## Transcriptional regulator protein Pur-beta (PURB), Homo sapiens [Q96QR8] (entries 1 to 266 of 799)

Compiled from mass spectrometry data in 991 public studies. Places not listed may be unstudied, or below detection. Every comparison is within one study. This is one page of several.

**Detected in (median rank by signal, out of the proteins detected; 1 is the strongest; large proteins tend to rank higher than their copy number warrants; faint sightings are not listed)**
- DAOY cells; rank 500 of 5900 (2 studies, 150 to 850)
- MD55A3 cells; rank 630 of 7700 (1 study)
- mammary xenograft tumor (Homo sapiens with Mus musculus); rank 860 of 8100 (1 study)
- iPSC-derived dopaminergic neurons; rank 980 of 8800 (1 study)
- iPSC-derived cardioids; rank 710 of 4600 (1 study)
- skin tumor; rank 860 of 6500 (1 study)
- PANC-1 and stellate cell co-culture; rank 520 of 2200 (1 study)
- low-grade serous ovarian carcinoma cell lines; rank 910 of 5500 (1 study)
- neural retina; rank 350 of 810 (1 study)
- stratum corneum; rank 740 of 3500 (1 study)
- medulloblastoma tumor; rank 1200 of 8300 (1 study)
- hippocampal graft (Homo sapiens with Mus musculus); rank 1100 of 7600 (1 study)
- pancreatic stroma; rank 990 of 5300 (1 study)
- skin organoid epidermis; rank 1100 of 7100 (1 study)
- retina; rank 870 of 4100 (2 studies, 730 to 1000)
- NCI-H292 cells; rank 1100 of 6000 (1 study)
- IMR-90 cells; rank 1200 of 7500 (1 study)
- Calu-3 cells (Homo sapiens with Severe acute respiratory syndrome coronavirus 2); rank 1200 of 7400 (4 studies, 1200 to 2400)
- COR-L24 cells; rank 1300 of 8500 (1 study)
- valve interstitial cells; rank 1300 of 7600 (1 study)
- myoblasts; rank 870 of 3400 (1 study)
- epithelial cells; rank 810 of 2900 (1 study)
- lung adenocarcinoma cells; rank 1300 of 7100 (2 studies, 1100 to 1500)
- WM-266-4 cells; rank 760 of 2500 (1 study)
- CA1 region of hippocampus; rank 1100 of 5300 (1 study)
- pancreatic tumor; rank 1400 of 8200 (2 studies, 330 to 2500)
- LM2 cells; rank 1300 of 7400 (1 study)
- entorhinal cortex; rank 1100 of 4800 (1 study)
- glioma stem cells; rank 1300 of 7000 (3 studies, 990 to 2600)
- patient-derived glioblastoma cells; rank 990 of 4100 (1 study)
- microglia; rank 1300 of 7200 (1 study)
- TT cells; rank 1400 of 8100 (1 study)
- medulloblastoma; rank 1400 of 7700 (2 studies, 1100 to 1600)
- LNCaP AI cells; rank 1300 of 6700 (1 study)
- tumor; rank 1200 of 6200 (1 study)
- myoblasts (Homo sapiens with Zika virus); rank 910 of 3300 (1 study)
- prostate cancer organoids; rank 1300 of 7100 (1 study)
- SK-N-SH cells (Homo sapiens with West Nile virus); rank 910 of 3200 (1 study)
- SK-N-SH cells (Homo sapiens with Japanese encephalitis virus); rank 910 of 3200 (1 study)
- Ishikawa cells; rank 1200 of 5400 (2 studies, 720 to 1700)
- limbal epithelial stem cells; rank 1000 of 4100 (1 study)
- perirhinal cortex; rank 1200 of 4900 (1 study)
- midbrain organoids; rank 1100 of 4400 (2 studies, 830 to 1400)
- Calu-3 cells; rank 1500 of 7400 (2 studies)
- T-ALL cells; rank 1500 of 7500 (1 study)
- HCC1937 cells; rank 1100 of 4100 (1 study)
- LN-229 cells; rank 760 of 2000 (2 studies, 560 to 970)
- placental villi; rank 980 of 3200 (1 study)
- Ewing sarcoma cells; rank 1500 of 7300 (1 study)
- alveoli; rank 650 of 1400 (1 study)
- pancreatic neuroendocrine neoplasm; rank 1500 of 7000 (1 study)
- stem cell-derived cardiomyocyte aggregates; rank 1100 of 4000 (1 study)
- NCH82 cells; rank 890 of 2600 (1 study)
- SCC61 cells; rank 1000 of 3300 (1 study)
- tumor pericytes; rank 1300 of 5600 (1 study)
- luminal progenitor cells; rank 1400 of 5800 (1 study)
- HaCaT cells (Homo sapiens with Human alphaherpesvirus 1); rank 1400 of 5800 (1 study)
- 22Rv1 cells; rank 1300 of 5100 (6 studies, 1100 to 3000)
- MRC-5 cells (Homo sapiens with Simian adenovirus Y25 with Severe acute respiratory syndrome coronavirus 2); rank 1400 of 5900 (1 study)
- astrocytes (Homo sapiens with Human immunodeficiency virus 1 with Severe acute respiratory syndrome coronavirus 2); rank 1400 of 5600 (1 study)
- retinal pigment epithelium; rank 1600 of 7100 (1 study)
- articular chondrocytes; rank 1600 of 7200 (1 study)
- H4 cells; rank 1300 of 5100 (1 study)
- ReN-derived astrocytes; rank 900 of 2300 (1 study)
- placental villi (Homo sapiens with Zika virus); rank 1100 of 3200 (1 study)
- glioblastoma cells; rank 1500 of 6400 (5 studies, 800 to 3900)
- SaOS-2 cells; rank 1400 of 5400 (2 studies, 710 to 2100)
- H1688 cells; rank 890 of 2200 (1 study)
- melanoma; rank 1600 of 7300 (3 studies, 1300 to 2800)
- head and neck squamous cell carcinoma tumor; rank 1800 of 9200 (1 study)
- SK-MEL-147 cells; rank 1700 of 8000 (1 study)
- epidermis of skin equivalent; rank 1200 of 3700 (1 study)
- A431 cells; rank 1500 of 6200 (4 studies, 1300 to 2200)
- metastatic pancreatic ductal adenocarcinoma tumor; rank 1600 of 7000 (1 study)
- RPMI 8226 cells; rank 1400 of 4900 (1 study)
- MDA-MB-415 cells; rank 1200 of 4000 (1 study)
- urinary bladder; rank 1100 of 3100 (2 studies, 210 to 2000)
- astrocytes (Homo sapiens with Severe acute respiratory syndrome coronavirus 2); rank 1500 of 5600 (1 study)
- Capan-2 cells; rank 1400 of 4900 (1 study)
- BLM cells; rank 1700 of 7700 (1 study)
- cerebral organoids; rank 1500 of 5700 (8 studies, middle half 960 to 2900)
- prefrontal cortex; rank 1800 of 8500 (1 study)
- hCMEC/D3 cells; rank 1500 of 5500 (2 studies, 850 to 2100)
- LGG275 astrocytoma cells; rank 1500 of 5300 (1 study)
- cervical squamous cell carcinoma cells; rank 1600 of 6300 (1 study)
- SCC-25 cells; rank 1200 of 3300 (1 study)
- TIG-3 cells; rank 1700 of 6700 (1 study)
- H292 cells; rank 840 of 1700 (1 study)
- JSQ-3 cells; rank 1200 of 3300 (1 study)
- THP-1 macrophages; rank 1400 of 4800 (8 studies, middle half 1200 to 1500)
- A-498 cells; rank 1800 of 7400 (1 study)
- SK-N-SH cells; rank 1200 of 3300 (1 study)
- ovary; rank 1300 of 3600 (2 studies, 950 to 1600)
- bone marrow mesenchymal stromal cells; rank 1500 of 4800 (2 studies)
- bone marrow mesenchymal stem cells; rank 1300 of 4000 (3 studies, 1100 to 2300)
- mammary epithelial and breast cancer cell lines; rank 1400 of 4300 (1 study)
- BT-20 cells; rank 1600 of 6000 (2 studies, 1500 to 1800)
- BJ-5ta cells; rank 1700 of 6400 (1 study)
- Merkel cell carcinoma xenograft tumor (Homo sapiens with Mus musculus); rank 2200 of 11000 (1 study)
- Hs 578T cells; rank 1600 of 5600 (2 studies, 1400 to 1800)
- T47D cells; rank 1500 of 4800 (7 studies, 840 to 2500)
- synovial membrane; rank 1800 of 7000 (1 study)
- adipose-derived stem cells; rank 1200 of 3100 (1 study)
- CaOV3 cells; rank 1500 of 5000 (1 study)
- BT-474 cells; rank 1600 of 5800 (4 studies, 1400 to 2500)
- breast; rank 1400 of 4200 (4 studies, 770 to 2900)
- hTERT RPE-1 cells; rank 1900 of 7800 (2 studies, 1400 to 2400)
- premotor cortex; rank 1300 of 3700 (1 study)
- fibroblasts (Homo sapiens with Human betaherpesvirus 5); rank 1800 of 6900 (1 study)
- HaCaT cells; rank 1400 of 3900 (7 studies, 720 to 3400)
- SK-BR-3 cells; rank 1600 of 5600 (3 studies, 1200 to 1900)
- aortic smooth muscle cells; rank 1600 of 5300 (1 study)
- kidney tubulointerstitium; rank 1800 of 6800 (1 study)
- NLF cells; rank 1300 of 3600 (1 study)
- pancreatic cancer cell lines; rank 1300 of 3500 (1 study)
- QH cells; rank 1300 of 3500 (1 study)
- neurons; rank 1700 of 5800 (1 study)
- high-grade glioma; rank 1300 of 3500 (2 studies, 1000 to 1600)
- OECM-1 cells; rank 1800 of 6700 (1 study)
- prostate tumor orthograft (Homo sapiens with Mus musculus); rank 1200 of 3000 (1 study)
- nasal epithelium ALI culture (Homo sapiens with Severe acute respiratory syndrome coronavirus 2); rank 1500 of 4300 (1 study)
- cardiac organoids; rank 1600 of 5200 (2 studies, 1300 to 1900)
- imBMEP-A cells; rank 1300 of 3500 (1 study)
- dentate gyrus; rank 1600 of 4900 (1 study)
- Flp-In T-REx 293 cells; rank 2000 of 8300 (1 study)
- choroid plexus organoids; rank 1800 of 6300 (1 study)
- telencephalic organoids; rank 1700 of 5900 (1 study)
- iPSC-derived retinal pigment epithelium; rank 2000 of 7600 (1 study)
- giant cell tumor of bone cells; rank 1900 of 7000 (1 study)
- RD cells (Homo sapiens with Enterovirus A71); rank 1200 of 2600 (1 study)
- nasal epithelium ALI culture; rank 1500 of 4300 (1 study)
- gastric cancer cell lines; rank 2000 of 7500 (1 study)
- oral squamous cell carcinoma tissue; rank 940 of 1700 (1 study)
- cartilage chondrocytes; rank 1300 of 3100 (1 study)
- KYSE-270 cells; rank 2100 of 8300 (1 study)
- SK-MEL-2 cells; rank 1900 of 6600 (1 study)
- H1975 cells; rank 1300 of 3000 (1 study)
- DKFZ-BT66 cells; rank 1700 of 5700 (1 study)
- D283 Med cells; rank 2300 of 9600 (1 study)
- NCI-H1975 cells; rank 1700 of 5500 (2 studies, 1700 to 1800)
- cardiac fibroblasts; rank 1500 of 3900 (1 study)
- SH-SY5Y cells; rank 2000 of 7300 (14 studies, middle half 1800 to 3000)
- exocrine pancreas parenchyma; rank 1200 of 2500 (1 study)
- MDA-MB-468 cells; rank 1800 of 6200 (4 studies, 1500 to 2300)
- THP-1 macrophages (Homo sapiens with Vaccinia virus); rank 2000 of 7200 (1 study)
- HPAF-II cells; rank 1600 of 4900 (1 study)
- teratoma; rank 1400 of 3400 (1 study)
- platelets; rank 1400 of 3500 (3 studies, 440 to 1500)
- colon; rank 1600 of 4600 (4 studies, 710 to 2300)
- LNCaP cells; rank 1800 of 6000 (7 studies, 1500 to 3500)
- pericytes; rank 1900 of 6500 (1 study)
- kidney tubules; rank 1700 of 5000 (1 study)
- myotubes; rank 1200 of 2500 (3 studies, 1000 to 1400)
- MIA PaCa-2 cells; rank 1800 of 5600 (10 studies, middle half 1700 to 2100)
- Purkinje cells; rank 1400 of 3400 (1 study)
- double-positive cells; rank 1800 of 5800 (1 study)
- HCA2 fibroblasts; rank 1100 of 2000 (1 study)
- 1BR3-hTERT cells; rank 2000 of 7400 (1 study)
- VCaP cells; rank 1900 of 6300 (2 studies, 1600 to 2100)
- lymph node; rank 1100 of 2000 (1 study)
- pericytes (Homo sapiens with Severe acute respiratory syndrome coronavirus 2); rank 1900 of 6500 (1 study)
- SNU-423 cells; rank 2000 of 6600 (1 study)
- pancreas; rank 1600 of 4500 (5 studies, 810 to 2700)
- ovarian carcinoma; rank 1600 of 4400 (1 study)
- SUM159PT cells; rank 1800 of 5600 (5 studies, 1100 to 2400)
- HLE-B3 cells; rank 1600 of 4600 (1 study)
- glomerulus; rank 1300 of 2900 (2 studies, 1200 to 1400)
- SU.86.86 cells; rank 2100 of 7900 (1 study)
- ovarian tumor; rank 2100 of 7300 (3 studies, 1600 to 2400)
- pericytes (Homo sapiens with Human immunodeficiency virus 1 with Severe acute respiratory syndrome coronavirus 2); rank 2000 of 6500 (1 study)
- KM12L4a cells; rank 1800 of 5600 (1 study)
- PC-3 cells; rank 2000 of 6900 (7 studies, 1400 to 3000)
- MCF7 and T47D cells; rank 2100 of 7400 (1 study)
- SNU-387 cells; rank 1900 of 6300 (2 studies, 1600 to 2300)
- 451Lu cells; rank 1500 of 4000 (1 study)
- hippocampus; rank 1600 of 4200 (3 studies, 1400 to 2100)
- anterior lens capsule; rank 1800 of 5500 (1 study)
- mesangial cells; rank 2000 of 6800 (1 study)
- OPM-2 cells; rank 2200 of 8100 (1 study)
- bone marrow stromal cells; rank 1300 of 2800 (2 studies, 960 to 1700)
- 143B cells; rank 1700 of 4500 (1 study)
- iris; rank 1300 of 2800 (1 study)
- skin; rank 1600 of 4100 (6 studies, 350 to 2400)
- chorionic villi; rank 970 of 1500 (1 study)
- MRC-5 cells; rank 1700 of 4700 (2 studies, 1600 to 1900)
- U1 cells (Homo sapiens with Human immunodeficiency virus 1); rank 2000 of 6400 (1 study)
- adrenal gland; rank 2000 of 6300 (3 studies, 1400 to 3200)
- RD cells; rank 2200 of 7700 (2 studies, 2000 to 2400)
- pancreatic stellate cells; rank 1300 of 2600 (2 studies, 350 to 2200)
- HPNE cells; rank 1800 of 4900 (1 study)
- thoracic aorta; rank 2100 of 6800 (1 study)
- differentiated neural progenitor cells; rank 1900 of 5900 (1 study)
- DKFZ-BT40 cells; rank 1900 of 5600 (1 study)
- cortical organoids; rank 1800 of 4900 (4 studies, 1200 to 2200)
- BT-549 cells; rank 2000 of 5900 (4 studies, 1800 to 3000)
- small airway; rank 1300 of 2600 (1 study)
- PEO1 cells; rank 2000 of 6300 (1 study)
- patient-derived tumoroids; rank 2100 of 6600 (1 study)
- interventricular septum; rank 1900 of 5400 (1 study)
- SGBS preadipocytes; rank 1300 of 2600 (1 study)
- iPSC-derived midbrain dopaminergic neurons; rank 2100 of 6800 (2 studies, 1400 to 2800)
- U-87 MG cells; rank 2300 of 7900 (2 studies, 1700 to 2900)
- synovial fibroblasts; rank 2000 of 6000 (1 study)
- GAMG cells; rank 2200 of 7000 (2 studies, 2100 to 2200)
- SQ20B cells; rank 1500 of 3200 (1 study)
- bronchial epithelial cells (Homo sapiens with Severe acute respiratory syndrome coronavirus 2); rank 1900 of 5400 (1 study)
- cytotrophoblast progenitor cells; rank 1400 of 2900 (1 study)
- mesenchymal stem cells; rank 1800 of 4800 (4 studies, 1700 to 2500)
- glioblastoma stem cells; rank 1500 of 3400 (1 study)
- differentiated neurons; rank 1500 of 3200 (1 study)
- U2OS cells; rank 2000 of 5900 (16 studies, middle half 1800 to 2300)
- RCC4 cells; rank 2100 of 6300 (1 study)
- brown adipocytes; rank 1400 of 3100 (1 study)
- SK-MEL-28 cells; rank 2200 of 7000 (2 studies, 1900 to 2400)
- MCF7-TR cells; rank 1500 of 3100 (1 study)
- left ventricle; rank 2000 of 5600 (4 studies, 1100 to 3000)
- cerebral cortex; rank 2000 of 5500 (4 studies, 1300 to 2600)
- HUVEC; rank 2400 of 8500 (3 studies, 2400 to 2700)
- iPSC-derived astrocytes; rank 2200 of 6800 (4 studies, 650 to 4400)
- urothelial tumor cells; rank 1600 of 3700 (1 study)
- pheochromocytoma cells; rank 1600 of 3600 (1 study)
- cerebellum; rank 1600 of 3700 (5 studies, 970 to 1800)
- HMy2.C1R cells; rank 2300 of 7700 (1 study)
- decidua; rank 1200 of 1900 (1 study)
- KM12SM cells; rank 2200 of 6700 (1 study)
- A431/CCKBR cells; rank 1600 of 3500 (1 study)
- blood platelets; rank 1600 of 3700 (2 studies, 1300 to 1900)
- olfactory mucosa; rank 1600 of 3300 (1 study)
- skin fibroblasts; rank 1800 of 4400 (7 studies, 1100 to 2300)
- bronchial epithelial cells (Homo sapiens with Severe acute respiratory syndrome-related coronavirus); rank 2000 of 5400 (1 study)
- THP-1 cells (Homo sapiens with Mycobacterium marinum); rank 1500 of 3100 (1 study)
- Tig120 fibroblasts; rank 1600 of 3500 (1 study)
- pancreatic duct-like organoids; rank 1900 of 5200 (2 studies, 1700 to 2200)
- amnion; rank 1200 of 2100 (1 study)
- VL-17A cells; rank 2100 of 6100 (1 study)
- Ewing sarcoma xenograft tumors (Homo sapiens with Mus musculus); rank 2000 of 5600 (1 study)
- AC16 cells; rank 2200 of 6500 (2 studies, 2000 to 2400)
- H441 cells; rank 2400 of 7600 (3 studies, 1900 to 4300)
- coronary artery endothelial cells; rank 1900 of 4800 (2 studies, 1300 to 2500)
- olfactory bulb; rank 1500 of 3000 (2 studies, 1300 to 1700)
- Hep3B2.1-7 cells; rank 2200 of 6600 (1 study)
- rectal cancer; rank 1700 of 4000 (1 study)
- LS180 cells; rank 2900 of 11000 (1 study)
- OVCAR-3 cells; rank 2400 of 7300 (3 studies, 1000 to 2900)
- KM12C cells; rank 2300 of 6800 (1 study)
- ARPE-19 cells; rank 2200 of 6600 (2 studies, 1500 to 3000)
- SW480 cells; rank 2300 of 6900 (7 studies, 1600 to 3300)
- prostate cancer cells; rank 2500 of 8400 (2 studies, 2400 to 2600)
- iPSC-derived astrocytes (Homo sapiens with JC polyomavirus); rank 2400 of 7600 (1 study)
- right atrium; rank 2000 of 5200 (2 studies, 1500 to 2500)
- fibroblasts; rank 2300 of 6800 (5 studies, 1800 to 3900)
- bone marrow plasma cells; rank 2000 of 4900 (2 studies, 880 to 3000)
- BEAS-2B cells; rank 2000 of 5100 (2 studies, 1600 to 2400)
- SNU-C5 cells (Homo sapiens with Escherichia coli); rank 2700 of 9100 (1 study)
- pleura; rank 2100 of 5500 (1 study)
- lung; rank 1900 of 4700 (7 studies, 650 to 2100)
- MEL202 R625G-DEG cells; rank 2500 of 7900 (1 study)
- SNU-C5 cells; rank 2500 of 8000 (1 study)
- THP-1 cells; rank 2000 of 5100 (13 studies, middle half 1500 to 2700)
- MCF-7 cells; rank 2000 of 4800 (28 studies, middle half 1500 to 2300)
- liver endothelial cells; rank 2600 of 8400 (1 study)
- CD4+ CAR-T cells; rank 2000 of 5100 (1 study)
- urothelial tumoroids; rank 1800 of 3800 (1 study)
- endothelial cells; rank 1900 of 4300 (1 study)
- Panc-1 cells; rank 2200 of 6200 (6 studies, 620 to 3300)
- H1299 cells; rank 2400 of 7300 (3 studies, 2100 to 2900)